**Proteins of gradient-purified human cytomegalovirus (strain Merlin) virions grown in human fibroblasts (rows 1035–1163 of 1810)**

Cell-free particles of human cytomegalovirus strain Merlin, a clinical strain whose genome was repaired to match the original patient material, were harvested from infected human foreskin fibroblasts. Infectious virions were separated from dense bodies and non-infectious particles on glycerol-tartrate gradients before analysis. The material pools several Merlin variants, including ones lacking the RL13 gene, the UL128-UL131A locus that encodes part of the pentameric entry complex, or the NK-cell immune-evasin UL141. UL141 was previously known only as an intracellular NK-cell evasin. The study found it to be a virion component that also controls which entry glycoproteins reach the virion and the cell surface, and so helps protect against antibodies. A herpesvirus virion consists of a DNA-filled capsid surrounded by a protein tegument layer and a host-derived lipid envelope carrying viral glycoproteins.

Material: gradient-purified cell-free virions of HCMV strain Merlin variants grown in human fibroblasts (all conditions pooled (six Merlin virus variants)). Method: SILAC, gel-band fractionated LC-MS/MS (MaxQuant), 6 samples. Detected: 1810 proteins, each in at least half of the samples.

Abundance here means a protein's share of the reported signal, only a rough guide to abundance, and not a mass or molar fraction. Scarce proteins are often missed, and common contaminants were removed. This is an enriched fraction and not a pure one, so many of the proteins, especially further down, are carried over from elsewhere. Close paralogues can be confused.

{"gene": "SSBP1", "accession": "Q04837", "description": "Single-stranded DNA-binding protein, mitochondrial", "matched_species": "Homo sapiens", "amount (ppm)": 11, "detected_in": "3/6"}
{"gene": "PIN1", "accession": "Q13526", "description": "Peptidyl-prolyl cis-trans isomerase NIMA-interacting 1", "matched_species": "Homo sapiens", "amount (ppm)": 11, "detected_in": "4/6"}
{"gene": "SEC23B", "accession": "Q15437", "description": "Protein transport protein Sec23B", "matched_species": "Homo sapiens", "amount (ppm)": 11, "detected_in": "4/6"}
{"gene": "SYNGR2", "accession": "O43760", "description": "Synaptogyrin-2", "matched_species": "Homo sapiens", "amount (ppm)": 11, "detected_in": "4/6"}
{"gene": "EPHA2", "accession": "P29317", "description": "Ephrin type-A receptor 2", "matched_species": "Homo sapiens", "amount (ppm)": 11, "detected_in": "5/6"}
{"gene": "CNOT1", "accession": "A5YKK6", "description": "CCR4-NOT transcription complex subunit 1", "matched_species": "Homo sapiens", "amount (ppm)": 11, "detected_in": "6/6"}
{"gene": "PRKAR2A", "accession": "P13861", "description": "cAMP-dependent protein kinase type II-alpha regulatory subunit", "matched_species": "Homo sapiens", "amount (ppm)": 11, "detected_in": "4/6"}
{"gene": "RAD50", "accession": "Q92878", "description": "DNA repair protein RAD50", "matched_species": "Homo sapiens", "amount (ppm)": 11, "detected_in": "5/6"}
{"gene": "CTNNB1", "accession": "P35222", "description": "Catenin beta-1", "matched_species": "Homo sapiens", "amount (ppm)": 11, "detected_in": "6/6"}
{"gene": "SNRPD3", "accession": "P62318", "description": "Small nuclear ribonucleoprotein Sm D3", "matched_species": "Homo sapiens", "amount (ppm)": 11, "detected_in": "4/6"}
{"gene": "FARSA", "accession": "Q9Y285", "description": "Phenylalanine--tRNA ligase alpha subunit", "matched_species": "Homo sapiens", "amount (ppm)": 11, "detected_in": "5/6"}
{"gene": "SLC35B2", "accession": "Q8TB61", "description": "Adenosine 3'-phospho 5'-phosphosulfate transporter 1", "matched_species": "Homo sapiens", "amount (ppm)": 11, "detected_in": "5/6"}
{"gene": "DYNLT1", "accession": "P63172", "description": "Dynein light chain Tctex-type 1", "matched_species": "Homo sapiens", "amount (ppm)": 11, "detected_in": "4/6"}
{"gene": "PSMD5", "accession": "Q16401", "description": "26S proteasome non-ATPase regulatory subunit 5", "matched_species": "Homo sapiens", "amount (ppm)": 11, "detected_in": "4/6"}
{"gene": "UBE2M", "accession": "P61081", "description": "NEDD8-conjugating enzyme Ubc12", "matched_species": "Homo sapiens", "amount (ppm)": 11, "detected_in": "5/6"}
{"gene": "MAPK3", "accession": "P27361", "description": "Mitogen-activated protein kinase 3", "matched_species": "Homo sapiens", "amount (ppm)": 11, "detected_in": "5/6"}
{"gene": "SRP72", "accession": "O76094", "description": "Signal recognition particle subunit SRP72", "matched_species": "Homo sapiens", "amount (ppm)": 11, "detected_in": "4/6"}
{"gene": "PLS3", "accession": "P13797", "description": "Plastin-3", "matched_species": "Homo sapiens", "amount (ppm)": 11, "detected_in": "3/6"}
{"gene": "ATP1B1", "accession": "P05026", "description": "Sodium/potassium-transporting ATPase subunit beta-1", "matched_species": "Homo sapiens", "amount (ppm)": 11, "detected_in": "3/6"}
{"gene": "KTN1", "accession": "Q86UP2", "description": "Kinectin", "matched_species": "Homo sapiens", "amount (ppm)": 11, "detected_in": "6/6"}
{"gene": "TMEM87A", "accession": "Q8NBN3", "description": "Transmembrane protein 87A", "matched_species": "Homo sapiens", "amount (ppm)": 11, "detected_in": "6/6"}
{"gene": "UL29", "accession": "Q6SWA3", "description": "Protein UL29/28", "matched_species": "Human cytomegalovirus", "amount (ppm)": 10, "detected_in": "4/6"}
{"gene": "FIS1", "accession": "Q9Y3D6", "description": "Mitochondrial fission 1 protein", "matched_species": "Homo sapiens", "amount (ppm)": 10, "detected_in": "4/6"}
{"gene": "DHX15", "accession": "O43143", "description": "ATP-dependent RNA helicase DHX15", "matched_species": "Homo sapiens", "amount (ppm)": 10, "detected_in": "5/6"}
{"gene": "SEC63", "accession": "Q9UGP8", "description": "Translocation protein SEC63 homolog", "matched_species": "Homo sapiens", "amount (ppm)": 10, "detected_in": "5/6"}
{"gene": "MAN2A1", "accession": "Q16706", "description": "Alpha-mannosidase 2", "matched_species": "Homo sapiens", "amount (ppm)": 10, "detected_in": "4/6"}
{"gene": "ARF6", "accession": "P62330", "description": "ADP-ribosylation factor 6", "matched_species": "Homo sapiens", "amount (ppm)": 10, "detected_in": "3/6"}
{"gene": "AP3M1", "accession": "Q9Y2T2", "description": "AP-3 complex subunit mu-1", "matched_species": "Homo sapiens", "amount (ppm)": 10, "detected_in": "4/6"}
{"gene": "MMP14", "accession": "P50281", "description": "Matrix metalloproteinase-14", "matched_species": "Homo sapiens", "amount (ppm)": 10, "detected_in": "5/6"}
{"gene": "XPO7", "accession": "Q9UIA9", "description": "Exportin-7", "matched_species": "Homo sapiens", "amount (ppm)": 10, "detected_in": "5/6"}
{"gene": "LIMS1", "accession": "P48059", "description": "LIM and senescent cell antigen-like-containing domain protein 1", "matched_species": "Homo sapiens", "amount (ppm)": 10, "detected_in": "4/6"}
{"gene": "NAA15", "accession": "Q9BXJ9", "description": "N-alpha-acetyltransferase 15, NatA auxiliary subunit", "matched_species": "Homo sapiens", "amount (ppm)": 10, "detected_in": "5/6"}
{"gene": "PMPCB", "accession": "O75439", "description": "Mitochondrial-processing peptidase subunit beta", "matched_species": "Homo sapiens", "amount (ppm)": 10, "detected_in": "5/6"}
{"gene": "COPS3", "accession": "Q9UNS2", "description": "COP9 signalosome complex subunit 3", "matched_species": "Homo sapiens", "amount (ppm)": 10, "detected_in": "4/6"}
{"gene": "HMGCL", "accession": "P35914", "description": "Hydroxymethylglutaryl-CoA lyase, mitochondrial", "matched_species": "Homo sapiens", "amount (ppm)": 10, "detected_in": "4/6"}
{"gene": "BAG6", "accession": "P46379", "description": "Large proline-rich protein BAG6", "matched_species": "Homo sapiens", "amount (ppm)": 10, "detected_in": "4/6"}
{"gene": "PABPC4", "accession": "Q13310", "description": "Polyadenylate-binding protein 4", "matched_species": "Homo sapiens", "amount (ppm)": 10, "detected_in": "5/6"}
{"gene": "FHL2", "accession": "Q14192", "description": "Four and a half LIM domains protein 2", "matched_species": "Homo sapiens", "amount (ppm)": 10, "detected_in": "4/6"}
{"gene": "PPP1R7", "accession": "Q15435", "description": "Protein phosphatase 1 regulatory subunit 7", "matched_species": "Homo sapiens", "amount (ppm)": 10, "detected_in": "4/6"}
{"gene": "CRYAB", "accession": "P02511", "description": "Alpha-crystallin B chain", "matched_species": "Homo sapiens", "amount (ppm)": 10, "detected_in": "4/6"}
{"gene": "TRAP1", "accession": "Q12931", "description": "Heat shock protein 75 kDa, mitochondrial", "matched_species": "Homo sapiens", "amount (ppm)": 10, "detected_in": "3/6"}
{"gene": "US23", "accession": "F5HAZ3", "description": "Protein US23", "matched_species": "Human cytomegalovirus", "amount (ppm)": 10, "detected_in": "6/6"}
{"gene": "ECPAS", "accession": "Q5VYK3", "description": "Proteasome adapter and scaffold protein ECM29", "matched_species": "Homo sapiens", "amount (ppm)": 10, "detected_in": "5/6"}
{"gene": "LTBP1", "accession": "Q14766", "description": "Latent-transforming growth factor beta-binding protein 1", "matched_species": "Homo sapiens", "amount (ppm)": 10, "detected_in": "3/6"}
{"gene": "TIMM44", "accession": "O43615", "description": "Mitochondrial import inner membrane translocase subunit TIM44", "matched_species": "Homo sapiens", "amount (ppm)": 9.9, "detected_in": "4/6"}
{"gene": "BUB3", "accession": "O43684", "description": "Mitotic checkpoint protein BUB3", "matched_species": "Homo sapiens", "amount (ppm)": 9.9, "detected_in": "5/6"}
{"gene": "STAT3", "accession": "P40763", "description": "Signal transducer and activator of transcription 3", "matched_species": "Homo sapiens", "amount (ppm)": 9.9, "detected_in": "3/6"}
{"gene": "TUBG1/TUBG2", "accession": "P23258", "description": "Tubulin gamma-1 chain", "matched_species": "Homo sapiens", "amount (ppm)": 9.9, "detected_in": "4/6"}
{"gene": "TMEM245", "accession": "Q9H330", "description": "Transmembrane protein 245", "matched_species": "Homo sapiens", "amount (ppm)": 9.9, "detected_in": "5/6"}
{"gene": "DPYSL3", "accession": "Q14195", "description": "Dihydropyrimidinase-related protein 3", "matched_species": "Homo sapiens", "amount (ppm)": 9.8, "detected_in": "5/6"}
{"gene": "RTCA", "accession": "O00442", "description": "RNA 3'-terminal phosphate cyclase", "matched_species": "Homo sapiens", "amount (ppm)": 9.8, "detected_in": "4/6"}
{"gene": "PARVA", "accession": "Q9NVD7", "description": "Alpha-parvin", "matched_species": "Homo sapiens", "amount (ppm)": 9.8, "detected_in": "5/6"}
{"gene": "SH3BGRL3", "accession": "Q9H299", "description": "SH3 domain-binding glutamic acid-rich-like protein 3", "matched_species": "Homo sapiens", "amount (ppm)": 9.8, "detected_in": "4/6"}
{"gene": "NME1", "accession": "P15531", "description": "Nucleoside diphosphate kinase A", "matched_species": "Homo sapiens", "amount (ppm)": 9.8, "detected_in": "5/6"}
{"gene": "KPNA3", "accession": "O00505", "description": "Importin subunit alpha-4", "matched_species": "Homo sapiens", "amount (ppm)": 9.8, "detected_in": "4/6"}
{"gene": "GAS6", "accession": "Q14393", "description": "Growth arrest-specific protein 6", "matched_species": "Homo sapiens", "amount (ppm)": 9.8, "detected_in": "3/6"}
{"gene": "VPS26A", "accession": "O75436", "description": "Vacuolar protein sorting-associated protein 26A", "matched_species": "Homo sapiens", "amount (ppm)": 9.7, "detected_in": "5/6"}
{"gene": "GALNT2", "accession": "Q10471", "description": "Polypeptide N-acetylgalactosaminyltransferase 2", "matched_species": "Homo sapiens", "amount (ppm)": 9.7, "detected_in": "4/6"}
{"gene": "NPTN", "accession": "Q9Y639", "description": "Neuroplastin", "matched_species": "Homo sapiens", "amount (ppm)": 9.6, "detected_in": "3/6"}
{"gene": "KPNA4", "accession": "O00629", "description": "Importin subunit alpha-3", "matched_species": "Homo sapiens", "amount (ppm)": 9.6, "detected_in": "5/6"}
{"gene": "PSMA2", "accession": "P25787", "description": "Proteasome subunit alpha type-2", "matched_species": "Homo sapiens", "amount (ppm)": 9.6, "detected_in": "5/6"}
{"gene": "PMVK", "accession": "Q15126", "description": "Phosphomevalonate kinase", "matched_species": "Homo sapiens", "amount (ppm)": 9.6, "detected_in": "4/6"}
{"gene": "RPLP2", "accession": "P05387", "description": "Large ribosomal subunit protein P2", "matched_species": "Homo sapiens", "amount (ppm)": 9.6, "detected_in": "4/6"}
{"gene": "SEC24A", "accession": "O95486", "description": "Protein transport protein Sec24A", "matched_species": "Homo sapiens", "amount (ppm)": 9.5, "detected_in": "5/6"}
{"gene": "SPINT1", "accession": "O43278", "description": "Kunitz-type protease inhibitor 1", "matched_species": "Homo sapiens", "amount (ppm)": 9.5, "detected_in": "3/6"}
{"gene": "PRKAG1", "accession": "P54619", "description": "5'-AMP-activated protein kinase subunit gamma-1", "matched_species": "Homo sapiens", "amount (ppm)": 9.5, "detected_in": "3/6"}
{"gene": "SIGMAR1", "accession": "Q99720", "description": "Sigma non-opioid intracellular receptor 1", "matched_species": "Homo sapiens", "amount (ppm)": 9.4, "detected_in": "4/6"}
{"gene": "SLC39A14", "accession": "Q15043", "description": "Metal cation symporter ZIP14", "matched_species": "Homo sapiens", "amount (ppm)": 9.4, "detected_in": "4/6"}
{"gene": "CISD2", "accession": "Q8N5K1", "description": "CDGSH iron-sulfur domain-containing protein 2", "matched_species": "Homo sapiens", "amount (ppm)": 9.4, "detected_in": "3/6"}
{"gene": "MYO5A", "accession": "Q9Y4I1", "description": "Unconventional myosin-Va", "matched_species": "Homo sapiens", "amount (ppm)": 9.4, "detected_in": "6/6"}
{"gene": "RAP1GDS1", "accession": "P52306", "description": "Rap1 GTPase-GDP dissociation stimulator 1", "matched_species": "Homo sapiens", "amount (ppm)": 9.4, "detected_in": "4/6"}
{"gene": "NUCB1", "accession": "Q02818", "description": "Nucleobindin-1", "matched_species": "Homo sapiens", "amount (ppm)": 9.4, "detected_in": "5/6"}
{"gene": "HTRA1", "accession": "Q92743", "description": "Serine protease HTRA1", "matched_species": "Homo sapiens", "amount (ppm)": 9.3, "detected_in": "3/6"}
{"gene": "ALCAM", "accession": "Q13740", "description": "CD166 antigen", "matched_species": "Homo sapiens", "amount (ppm)": 9.3, "detected_in": "4/6"}
{"gene": "COPE", "accession": "O14579", "description": "Coatomer subunit epsilon", "matched_species": "Homo sapiens", "amount (ppm)": 9.2, "detected_in": "4/6"}
{"gene": "SNRPD1", "accession": "P62314", "description": "Small nuclear ribonucleoprotein Sm D1", "matched_species": "Homo sapiens", "amount (ppm)": 9.2, "detected_in": "4/6"}
{"gene": "SCAMP3", "accession": "O14828", "description": "Secretory carrier-associated membrane protein 3", "matched_species": "Homo sapiens", "amount (ppm)": 9.1, "detected_in": "6/6"}
{"gene": "SCARB2", "accession": "Q14108", "description": "Lysosome membrane protein 2", "matched_species": "Homo sapiens", "amount (ppm)": 9.1, "detected_in": "5/6"}
{"gene": "COPS6", "accession": "Q7L5N1", "description": "COP9 signalosome complex subunit 6", "matched_species": "Homo sapiens", "amount (ppm)": 9.1, "detected_in": "4/6"}
{"gene": "TBCB", "accession": "Q99426", "description": "Tubulin-folding cofactor B", "matched_species": "Homo sapiens", "amount (ppm)": 9.1, "detected_in": "4/6"}
{"gene": "SNX6", "accession": "Q9UNH7", "description": "Sorting nexin-6", "matched_species": "Homo sapiens", "amount (ppm)": 9.1, "detected_in": "4/6"}
{"gene": "TOP1", "accession": "P11387", "description": "DNA topoisomerase 1", "matched_species": "Homo sapiens", "amount (ppm)": 9, "detected_in": "6/6"}
{"gene": "AP3B1", "accession": "O00203", "description": "AP-3 complex subunit beta-1", "matched_species": "Homo sapiens", "amount (ppm)": 9, "detected_in": "4/6"}
{"gene": "UL95", "accession": "Q6SW48", "description": "Protein UL95", "matched_species": "Human cytomegalovirus", "amount (ppm)": 8.9, "detected_in": "4/6"}
{"gene": "OGDH", "accession": "Q02218", "description": "2-oxoglutarate dehydrogenase complex component E1", "matched_species": "Homo sapiens", "amount (ppm)": 8.9, "detected_in": "4/6"}
{"gene": "ADPGK", "accession": "Q9BRR6", "description": "ADP-dependent glucokinase", "matched_species": "Homo sapiens", "amount (ppm)": 8.9, "detected_in": "3/6"}
{"gene": "US1", "accession": "Q6SW03", "description": "Protein US1", "matched_species": "Human cytomegalovirus", "amount (ppm)": 8.8, "detected_in": "5/6"}
{"gene": "DNAJC5", "accession": "Q9H3Z4", "description": "DnaJ homolog subfamily C member 5", "matched_species": "Homo sapiens", "amount (ppm)": 8.8, "detected_in": "3/6"}
{"gene": "NDUFA13", "accession": "Q9P0J0", "description": "NADH dehydrogenase [ubiquinone] 1 alpha subcomplex subunit 13", "matched_species": "Homo sapiens", "amount (ppm)": 8.8, "detected_in": "4/6"}
{"gene": "MACF1", "accession": "Q9UPN3", "description": "Microtubule-actin cross-linking factor 1, isoforms 1/2/3/4/5", "matched_species": "Homo sapiens", "amount (ppm)": 8.8, "detected_in": "5/6"}
{"gene": "NAP1L4", "accession": "Q99733", "description": "Nucleosome assembly protein 1-like 4", "matched_species": "Homo sapiens", "amount (ppm)": 8.8, "detected_in": "6/6"}
{"gene": "DDX5", "accession": "P17844", "description": "Probable ATP-dependent RNA helicase DDX5", "matched_species": "Homo sapiens", "amount (ppm)": 8.8, "detected_in": "5/6"}
{"gene": "HIBADH", "accession": "P31937", "description": "3-hydroxyisobutyrate dehydrogenase, mitochondrial", "matched_species": "Homo sapiens", "amount (ppm)": 8.8, "detected_in": "3/6"}
{"gene": "GMPPB", "accession": "Q9Y5P6", "description": "Mannose-1-phosphate guanylyltransferase catalytic subunit beta", "matched_species": "Homo sapiens", "amount (ppm)": 8.6, "detected_in": "4/6"}
{"gene": "TMEM43", "accession": "Q9BTV4", "description": "Transmembrane protein 43", "matched_species": "Homo sapiens", "amount (ppm)": 8.6, "detected_in": "4/6"}
{"gene": "RO60", "accession": "P10155", "description": "RNA-binding protein RO60", "matched_species": "Homo sapiens", "amount (ppm)": 8.6, "detected_in": "3/6"}
{"gene": "PPA1", "accession": "Q15181", "description": "Inorganic pyrophosphatase", "matched_species": "Homo sapiens", "amount (ppm)": 8.6, "detected_in": "4/6"}
{"gene": "UL37", "accession": "Q6SW94", "description": "UL37 immediate early glycoprotein", "matched_species": "Human cytomegalovirus", "amount (ppm)": 8.6, "detected_in": "3/6"}
{"gene": "NONO", "accession": "Q15233", "description": "Non-POU domain-containing octamer-binding protein", "matched_species": "Homo sapiens", "amount (ppm)": 8.6, "detected_in": "5/6"}
{"gene": "BAG3", "accession": "O95817", "description": "BAG family molecular chaperone regulator 3", "matched_species": "Homo sapiens", "amount (ppm)": 8.6, "detected_in": "6/6"}
{"gene": "VPS4A", "accession": "Q9UN37", "description": "Vacuolar protein sorting-associated protein 4A", "matched_species": "Homo sapiens", "amount (ppm)": 8.6, "detected_in": "4/6"}
{"gene": "SEC61B", "accession": "P60468", "description": "Protein transport protein Sec61 subunit beta", "matched_species": "Homo sapiens", "amount (ppm)": 8.5, "detected_in": "4/6"}
{"gene": "NDUFS1", "accession": "P28331", "description": "NADH-ubiquinone oxidoreductase 75 kDa subunit, mitochondrial", "matched_species": "Homo sapiens", "amount (ppm)": 8.5, "detected_in": "4/6"}
{"gene": "HARS1", "accession": "P12081", "description": "Histidine--tRNA ligase, cytoplasmic", "matched_species": "Homo sapiens", "amount (ppm)": 8.5, "detected_in": "5/6"}
{"gene": "RAB22A", "accession": "Q9UL26", "description": "Ras-related protein Rab-22A", "matched_species": "Homo sapiens", "amount (ppm)": 8.4, "detected_in": "4/6"}
{"gene": "GDI1", "accession": "P31150", "description": "Rab GDP dissociation inhibitor alpha", "matched_species": "Homo sapiens", "amount (ppm)": 8.4, "detected_in": "4/6"}
{"gene": "RL1", "accession": "Q6SWD5", "description": "Protein RL1", "matched_species": "Human cytomegalovirus", "amount (ppm)": 8.3, "detected_in": "4/6"}
{"gene": "TNFRSF10D", "accession": "Q9UBN6", "description": "Tumor necrosis factor receptor superfamily member 10D", "matched_species": "Homo sapiens", "amount (ppm)": 8.3, "detected_in": "3/6"}
{"gene": "TIMP3", "accession": "P35625", "description": "Metalloproteinase inhibitor 3", "matched_species": "Homo sapiens", "amount (ppm)": 8.2, "detected_in": "3/6"}
{"gene": "FUBP1", "accession": "Q96AE4", "description": "Far upstream element-binding protein 1", "matched_species": "Homo sapiens", "amount (ppm)": 8.2, "detected_in": "5/6"}
{"gene": "APPL2", "accession": "Q8NEU8", "description": "DCC-interacting protein 13-beta", "matched_species": "Homo sapiens", "amount (ppm)": 8.2, "detected_in": "5/6"}
{"gene": "RAB11FIP5", "accession": "Q9BXF6", "description": "Rab11 family-interacting protein 5", "matched_species": "Homo sapiens", "amount (ppm)": 8.1, "detected_in": "4/6"}
{"gene": "XRCC5", "accession": "P13010", "description": "X-ray repair cross-complementing protein 5", "matched_species": "Homo sapiens", "amount (ppm)": 8.1, "detected_in": "3/6"}
{"gene": "UQCRFS1", "accession": "P47985", "description": "Cytochrome b-c1 complex subunit Rieske, mitochondrial", "matched_species": "Homo sapiens", "amount (ppm)": 8.1, "detected_in": "3/6"}
{"gene": "DNAJC7", "accession": "Q99615", "description": "DnaJ homolog subfamily C member 7", "matched_species": "Homo sapiens", "amount (ppm)": 8.1, "detected_in": "4/6"}
{"gene": "TRAPPC3", "accession": "O43617", "description": "Trafficking protein particle complex subunit 3", "matched_species": "Homo sapiens", "amount (ppm)": 8.1, "detected_in": "3/6"}
{"gene": "ADGRE5", "accession": "P48960", "description": "Adhesion G protein-coupled receptor E5", "matched_species": "Homo sapiens", "amount (ppm)": 8.1, "detected_in": "5/6"}
{"gene": "COL4A1", "accession": "P02462", "description": "Collagen alpha-1(IV) chain", "matched_species": "Homo sapiens", "amount (ppm)": 8.1, "detected_in": "5/6"}
{"gene": "MIA3", "accession": "Q5JRA6", "description": "Transport and Golgi organization protein 1 homolog", "matched_species": "Homo sapiens", "amount (ppm)": 8, "detected_in": "5/6"}
{"gene": "ACSL1", "accession": "P33121", "description": "Long-chain-fatty-acid--CoA ligase 1", "matched_species": "Homo sapiens", "amount (ppm)": 8, "detected_in": "5/6"}
{"gene": "PPP2R5E", "accession": "Q16537", "description": "Serine/threonine-protein phosphatase 2A 56 kDa regulatory subunit epsilon isoform", "matched_species": "Homo sapiens", "amount (ppm)": 8, "detected_in": "4/6"}
{"gene": "WASHC5", "accession": "Q12768", "description": "WASH complex subunit 5", "matched_species": "Homo sapiens", "amount (ppm)": 8, "detected_in": "5/6"}
{"gene": "RBM4/RBM4B", "accession": "Q9BWF3", "description": "RNA-binding protein 4", "matched_species": "Homo sapiens", "amount (ppm)": 7.9, "detected_in": "3/6"}
{"gene": "PTRH2", "accession": "Q9Y3E5", "description": "Peptidyl-tRNA hydrolase 2, mitochondrial", "matched_species": "Homo sapiens", "amount (ppm)": 7.9, "detected_in": "3/6"}
{"gene": "PDGFRA", "accession": "P16234", "description": "Platelet-derived growth factor receptor alpha", "matched_species": "Homo sapiens", "amount (ppm)": 7.9, "detected_in": "3/6"}
{"gene": "NCL", "accession": "P19338", "description": "Nucleolin", "matched_species": "Homo sapiens", "amount (ppm)": 7.9, "detected_in": "4/6"}
{"gene": "US32", "accession": "F5HD03", "description": "Protein US32", "matched_species": "Human cytomegalovirus", "amount (ppm)": 7.9, "detected_in": "3/6"}
{"gene": "HNRNPL", "accession": "P14866", "description": "Heterogeneous nuclear ribonucleoprotein L", "matched_species": "Homo sapiens", "amount (ppm)": 7.9, "detected_in": "4/6"}
{"gene": "TOR1AIP2", "accession": "Q8NFQ8", "description": "Torsin-1A-interacting protein 2", "matched_species": "Homo sapiens", "amount (ppm)": 7.9, "detected_in": "3/6"}